Title: SCO7730, N-acetyltransferase domain-containing protein in Streptomyces coelicolor

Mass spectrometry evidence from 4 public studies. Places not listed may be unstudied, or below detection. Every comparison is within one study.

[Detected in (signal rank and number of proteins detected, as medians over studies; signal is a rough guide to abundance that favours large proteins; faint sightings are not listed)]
cultured cells; #1200 of 1900 (4 studies, 580 to 1400)

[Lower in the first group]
strain 2H1A vs wild type, in Streptomyces coelicolor colonies grown on SFM agar: quantified only in Wild type (n=3)
strain 2H1I vs wild type, in Streptomyces coelicolor colonies grown on SFM agar: quantified only in Wild type (n=3)
strain 8H1B vs wild type, in Streptomyces coelicolor colonies grown on SFM agar: quantified only in Wild type (n=3)
strain 9H1A vs wild type, in Streptomyces coelicolor colonies grown on SFM agar: quantified only in Wild type (n=3)
strain 9H1B vs wild type, in Streptomyces coelicolor colonies grown on SFM agar: quantified only in Wild type (n=3)